# Cer 20:1;O2/23:0

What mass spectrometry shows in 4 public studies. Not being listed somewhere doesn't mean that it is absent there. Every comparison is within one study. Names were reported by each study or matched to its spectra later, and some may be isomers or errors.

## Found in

  blood plasma (Homo sapiens) | 1 study
  RCC4 cells (Homo sapiens) | 1 study
  blood plasma (Mus musculus) | 1 study

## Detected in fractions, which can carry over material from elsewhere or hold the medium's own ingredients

  kidney cortex, mitochondria (Rattus norvegicus) | 1 study